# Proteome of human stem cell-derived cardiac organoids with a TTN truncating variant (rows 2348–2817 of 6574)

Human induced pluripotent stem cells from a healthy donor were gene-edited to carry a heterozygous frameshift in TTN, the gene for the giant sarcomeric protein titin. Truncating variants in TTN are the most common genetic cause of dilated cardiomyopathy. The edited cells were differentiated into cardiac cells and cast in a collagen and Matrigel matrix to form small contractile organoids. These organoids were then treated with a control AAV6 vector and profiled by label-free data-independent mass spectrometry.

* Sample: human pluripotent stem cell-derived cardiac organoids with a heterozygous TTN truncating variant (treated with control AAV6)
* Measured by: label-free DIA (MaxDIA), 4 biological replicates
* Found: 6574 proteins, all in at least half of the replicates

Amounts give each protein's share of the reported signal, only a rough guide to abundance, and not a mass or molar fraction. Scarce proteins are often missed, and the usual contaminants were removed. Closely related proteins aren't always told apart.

symbol	accession	share (ppm)
CAD	P27708	34
RNMT	O43148	34
METAP2	P50579	34
VPS4A	Q9UN37	34
C1orf198	Q9H425	34
ARRB1	P49407	34
AAK1	Q2M2I8	34
FAF2	Q96CS3	34
PRXL2A	Q9BRX8	34
CLTCL1	P53675	33
WBP2	Q969T9	33
MAOB	P27338	33
CREG1	O75629	33
UBE4B	O95155	33
ARL1	P40616	33
BCCIP	Q9P287	33
TMEM143	Q96AN5	33
MRPL16	Q9NX20	33
PODXL	O00592	33
ABHD12	Q8N2K0	33
EGFL7	Q9UHF1	33
PLXNB2	O15031	33
SUOX	P51687	33
KIF13A	Q9H1H9	33
PCYT2	Q99447	33
THYN1	Q9P016	33
PLOD2	O00469	33
SELENOH	Q8IZQ5	33
ACIN1	Q9UKV3	33
NMNAT1	Q9HAN9	33
CCN1	O00622	33
STK10	O94804	33
PSAT1	Q9Y617	33
TOM1	O60784	33
TIA1	P31483	33
JPT1	Q9UK76	33
PEPD	P12955	33
MMP14	P50281	33
GADD45GIP1	Q8TAE8	33
EPS15L1	Q9UBC2	33
AP1M1	Q9BXS5	33
HIGD1A	Q9Y241	33
COPS7B	Q9H9Q2	33
MYCBP2	O75592	33
GALE	Q14376	32
WDR37	Q9Y2I8	32
PPM1A	P35813	32
POLR2C	P19387	32
CDC5L	Q99459	32
PIP4K2A	P48426	32
XPO5	Q9HAV4	32
DIAPH1	O60610	32
STAM	Q92783	32
NAPRT	Q6XQN6	32
GLA	P06280	32
EDC3	Q96F86	32
KCNH6	Q9H252	32
WWC3	Q9ULE0	32
ASCC3	Q8N3C0	32
MYCBP	Q99417	32
LRRC40	Q9H9A6	32
DCTN4	Q9UJW0	32
STARD9	Q9P2P6	32
NUP62	P37198	32
ASH2L	Q9UBL3	32
UBTF	P17480	32
RPRD1B	Q9NQG5	32
CSTF2T	Q9H0L4	32
COQ5	Q5HYK3	32
XRN2	Q9H0D6	32
COG4	Q9H9E3	32
SMG9	Q9H0W8	32
ST3GAL4	Q11206	32
EXOC4	Q96A65	32
ILKAP	Q9H0C8	32
SELENBP1	Q13228	32
BROX	Q5VW32	32
FIP1L1	Q6UN15	32
PRUNE1	Q86TP1	32
SMC2	O95347	32
THNSL1	Q8IYQ7	31
DCHS1	Q96JQ0	31
SYPL1	Q16563	31
NDUFB1	O75438	31
CIT	O14578	31
UBXN1	Q04323	31
TBCEL	Q5QJ74	31
PPP4C	P60510	31
CLNS1A	P54105	31
ARL2	P36404	31
EPM2AIP1	Q7L775	31
CBS	P35520	31
HINT3	Q9NQE9	31
GSK3A	P49840	31
LEMD3	Q9Y2U8	31
RFC2	P35250	31
SCAMP3	O14828	31
SPCS3	P61009	31
KLHL41	O60662	31
FAM50A	Q14320	31
SNRNP70	P08621	31
PLXNA2	O75051	31
RAI14	Q9P0K7	31
MYBBP1A	Q9BQG0	31
IRF2BPL	Q9H1B7	31
AMOTL2	Q9Y2J4	31
RSL1D1	O76021	31
GAPVD1	Q14C86	31
CACNA2D1	P54289	31
PNPLA8	Q9NP80	31
MRPL32	Q9BYC8	31
PPP1R14C	Q8TAE6	31
ATM	Q13315	31
ATP6V1H	Q9UI12	31
TRIP6	Q15654	31
VAT1L	Q9HCJ6	31
RBMXL1	Q96E39	31
TYW5	A2RUC4	31
ITGA3	P26006	31
ASMTL	O95671	31
AKAP9	Q99996	31
MRPL40	Q9NQ50	31
UBQLN4	Q9NRR5	31
SARS2	Q9NP81	31
MEMO1	Q9Y316	31
GNAQ	P50148	31
IRGQ	Q8WZA9	31
VPS28	Q9UK41	31
EIF2B1	Q14232	30
MAIP1	Q8WWC4	30
HGF	P14210	30
NOL4/NOL4L	O94818	30
PPP6C	O00743	30
PRKAG1	P54619	30
NFU1	Q9UMS0	30
TECR	Q9NZ01	30
PIP4K2C	Q8TBX8	30
PCK2	Q16822	30
NOLC1	Q14978	30
FOXK1	P85037	30
PCYOX1L	Q8NBM8	30
RAP1GDS1	P52306	30
ETHE1	O95571	30
PLOD3	O60568	30
RAB12	Q6IQ22	30
USP13	Q92995	30
WDR26	Q9H7D7	30
NAPG	Q99747	30
BCL2L13	Q9BXK5	30
RING1	Q06587	30
PIK3R2	O00459	30
ENAH	Q8N8S7	30
SRRM2	Q9UQ35	30
CHCHD6	Q9BRQ6	30
WDR44	Q5JSH3	30
MRPL20	Q9BYC9	30
PMM2	O15305	30
CELF1	Q92879	30
NUP210	Q8TEM1	30
CD109	Q6YHK3	30
ADAR	P55265	30
MAP1S	Q66K74	30
ANK1	P16157	30
TCOF1	Q13428	30
MID1	O15344	30
DR1	Q01658	30
SEL1L	Q9UBV2	30
MRPS10	P82664	30
CHP1	Q99653	30
CUL1	Q13616	30
POGZ	Q7Z3K3	30
MANBA	O00462	30
PLAT	P00750	30
VPS33A	Q96AX1	30
ATAD2B	Q9ULI0	30
NT5C	Q8TCD5	30
CASP6	P55212	30
SENP3	Q9H4L4	30
GAB1	Q13480	30
RALGAPB	Q86X10	30
NT5E	P21589	30
NDUFC1	O43677	30
NDUFAF3	Q9BU61	30
MRPS6	P82932	30
MRPL48	Q96GC5	30
SUN1	O94901	29
EPB41	P11171	29
CLPB	Q9H078	29
CHERP	Q8IWX8	29
UBQLN1	Q9UMX0	29
ATP6V1E1	P36543	29
PNPT1	Q8TCS8	29
MRPL55	Q7Z7F7	29
MORC2	Q9Y6X9	29
MRPL14	Q6P1L8	29
G6PD	P11413	29
CRK	P46108	29
PTPN2	P17706	29
DENR	O43583	29
SMYD2	Q9NRG4	29
ACSS2	Q9NR19	29
RBM17	Q96I25	29
DHCR24	Q15392	29
PTBP3	O95758	29
HEBP1	Q9NRV9	29
JAKMIP1	Q96N16	29
SHROOM3	Q8TF72	29
PML	P29590	29
NUP43	Q8NFH3	29
CASK	O14936	29
KDM5C	P41229	29
UBE2V2	Q15819	29
CLDN6	P56747	29
MIA2	Q96PC5	29
STIM1	Q13586	29
CERT1	Q9Y5P4	29
ECE1	P42892	29
EIF4E2	O60573	29
HSPA4L	O95757	29
STYXL2	Q5VZP5	29
NUP98	P52948	29
HTRA2	O43464	29
GAR1	Q9NY12	29
ENY2	Q9NPA8	29
PRKCZ	Q05513	29
CLPTM1L	Q96KA5	29
RNF2	Q99496	29
ATP13A3	Q9H7F0	29
HUWE1	Q7Z6Z7	29
TSNAX	Q99598	29
FOXRED1	Q96CU9	29
EGLN1	Q9GZT9	29
GPD1L	Q8N335	29
TNKS1BP1	Q9C0C2	29
TRIM3	O75382	29
PARVA	Q9NVD7	29
KANK2	Q63ZY3	28
HOPX	Q9BPY8	28
GIGYF2	Q6Y7W6	28
YY1	P25490	28
PLEKHA6	Q9Y2H5	28
MVD	P53602	28
MRPL41	Q8IXM3	28
SRP72	O76094	28
CPSF1	Q10570	28
PIN4	Q9Y237	28
NXF1	Q9UBU9	28
TCEA1	P23193	28
NTMT1	Q9BV86	28
SAMHD1	Q9Y3Z3	28
SCAI	Q8N9R8	28
SDF4	Q9BRK5	28
TMX4	Q9H1E5	28
SEH1L	Q96EE3	28
ZC3HAV1L	Q96H79	28
ATP11A	P98196	28
CTR9	Q6PD62	28
VPS36	Q86VN1	28
DDX3Y	O15523	28
DOCK1	Q14185	28
SH3GL1	Q99961	28
KRT7	P08729	28
FUNDC2	Q9BWH2	28
SRRM1	Q8IYB3	28
PELO	Q9BRX2	28
RBM20	Q5T481	28
SBNO1	A3KN83	28
ASRGL1	Q7L266	28
HMGCL	P35914	28
LAMTOR2	Q9Y2Q5	28
MFAP1	P55081	28
MRPL53	Q96EL3	28
POP7	O75817	28
PHYHD1	Q5SRE7	28
TMED5	Q9Y3A6	28
PTPN1	P18031	28
DHX30	Q7L2E3	28
FKBP5	Q13451	28
SEMA3C	Q99985	28
MRPL58	Q14197	28
GRPEL1	Q9HAV7	28
OGA	O60502	28
UBE2O	Q9C0C9	28
PDPR	Q8NCN5	28
DIPK2A	Q8NDZ4	28
MYOM2	P54296	28
ADAM19	Q9H013	28
DNAJA3	Q96EY1	28
FBLL1	A6NHQ2	27
UFC1	Q9Y3C8	27
SEPTIN6	Q14141	27
DNAJC11	Q9NVH1	27
RAB9A	P51151	27
COX15	Q7KZN9	27
FASTKD1	Q53R41	27
HMGN5	P82970	27
EIF1AX	P47813	27
STAG2	Q8N3U4	27
LRRC39	Q96DD0	27
TIMP3	P35625	27
COASY	Q13057	27
GCSH	P23434	27
BAG6	P46379	27
TMEM205	Q6UW68	27
DPYSL4	O14531	27
PACS1	Q6VY07	27
SFXN3	Q9BWM7	27
DCPS	Q96C86	27
HERC1	Q15751	27
TMTC3	Q6ZXV5	27
AAAS	Q9NRG9	27
HSPA2	P54652	27
ITGA2	P17301	27
PDS5B	Q9NTI5	27
OAT	P04181	27
S100A16	Q96FQ6	27
SIRT1	Q96EB6	27
GALNT2	Q10471	27
MRPL21	Q7Z2W9	27
GORASP2	Q9H8Y8	27
RRAS2	P62070	27
ACSS3	Q9H6R3	27
NCSTN	Q92542	27
ADSS1	Q8N142	27
NUP107	P57740	27
ANKFY1	Q9P2R3	27
NDRG3	Q9UGV2	27
TMLHE	Q9NVH6	27
RAB5A	P20339	27
DPP7	Q9UHL4	27
ERAP1	Q9NZ08	27
PAM	P19021	27
TOR1AIP1	Q5JTV8	27
CHORDC1	Q9UHD1	27
ARF6	P62330	27
NFYC	Q13952	27
IER3IP1	Q9Y5U9	27
ADO	Q96SZ5	26
NUBPL	Q8TB37	26
CTHRC1	Q96CG8	26
RPIA	P49247	26
SCYL1	Q96KG9	26
DHRS1	Q96LJ7	26
CTNNA2	P26232	26
ATE1	O95260	26
PLXNB1	O43157	26
TMEM192	Q8IY95	26
TSC22D1	Q15714	26
MECR	Q9BV79	26
MRE11	P49959	26
CHD3	Q12873	26
VCAM1	P19320	26
PTGR2	Q8N8N7	26
RIT1	Q92963	26
MATN2	O00339	26
METTL14	Q9HCE5	26
IKBIP	Q70UQ0	26
SUGP2	Q8IX01	26
ARHGEF2	Q92974	26
PPIE	Q9UNP9	26
MRPS2	Q9Y399	26
SIRT3	Q9NTG7	26
UBQLN2	Q9UHD9	26
MRPL18	Q9H0U6	26
SETD1B	Q9UPS6	26
STX8	Q9UNK0	26
DDX47	Q9H0S4	26
SDR39U1	Q9NRG7	26
PDXP	Q96GD0	26
MRPL57	Q9BQC6	26
MIB2	Q96AX9	26
PIK3C2A	O00443	26
HAT1	O14929	26
VPS45	Q9NRW7	26
ACOX1	Q15067	26
DDB2	Q92466	26
DDX42	Q86XP3	26
PHF2	O75151	26
MTA3	Q9BTC8	26
HNRNPLL	Q8WVV9	26
UBA6	A0AVT1	26
BUD31	P41223	26
DLG1	Q12959	26
LMAN2L	Q9H0V9	26
OSGEP	Q9NPF4	26
NRAS	P01111	26
PPP2R5A	Q15172	26
CD47	Q08722	26
ASPN	Q9BXN1	26
POMGNT2	Q8NAT1	25
UBA5	Q9GZZ9	25
CAVIN3	Q969G5	25
HPCAL1/HPCA	P37235	25
DDX18	Q9NVP1	25
PPP1R3D	O95685	25
MRPL3	P09001	25
EIF2B2	P49770	25
PWP2	Q15269	25
PPP2R5D	Q14738	25
LIMS2	Q7Z4I7	25
SACM1L	Q9NTJ5	25
GTF3C1	Q12789	25
PNP	P00491	25
RAB11FIP1	Q6WKZ4	25
CTPS2	Q9NRF8	25
FAM83H	Q6ZRV2	25
FKBP8	Q14318	25
CEP290	O15078	25
MAPRE3	Q9UPY8	25
OPTN	Q96CV9	25
MRPL15	Q9P015	25
UBE3C	Q15386	25
PRPS2	P11908	25
PREPL	Q4J6C6	25
CD151	P48509	25
CSTF1	Q05048	25
MARCKS	P29966	25
TRNT1	Q96Q11	25
PPCS	Q9HAB8	25
VAC14	Q08AM6	25
ARMCX1	Q9P291	25
EML4	Q9HC35	25
CTSV	O60911	25
TRIR	Q9BQ61	25
CLPP	Q16740	25
SYNPO2	Q9UMS6	25
APLP2	Q06481	25
RAB3GAP1	Q15042	25
KDM1A	O60341	25
CCDC6	Q16204	25
PLCB1	Q9NQ66	25
EXOG	Q9Y2C4	25
MRPL1	Q9BYD6	25
DCAF13	Q9NV06	25
ASL	P04424	25
PPP4R3A	Q6IN85	25
WDR18	Q9BV38	25
IBA57	Q5T440	25
MDN1	Q9NU22	25
ACOX3	O15254	25
MTIF3	Q9H2K0	25
MLYCD	O95822	25
CDC37L1	Q7L3B6	25
ZNF407	Q9C0G0	25
FGF12/FGF14	P61328	25
MSI2	Q96DH6	25
PPP6R1	Q9UPN7	25
PLEKHA7	Q6IQ23	25
GALK1	P51570	25
FGF1	P05230	25
OSBPL9	Q96SU4	25
PRKCI	P41743	25
PPFIBP1	Q86W92	25
GFM2	Q969S9	25
XPO4	Q9C0E2	25
RNF40	O75150	24
ZNF532	Q9HCE3	24
ERBB2	P04626	24
EXOSC2	Q13868	24
ELP2	Q6IA86	24
ADAMTSL1	Q8N6G6	24
EMC2	Q15006	24
TNPO2	O14787	24
BHMT	Q93088	24
EPPK1	P58107	24
EXOC1	Q9NV70	24
SEC16A	O15027	24
GORAB	Q5T7V8	24
PAIP2B	Q9ULR5	24
ERO1A	Q96HE7	24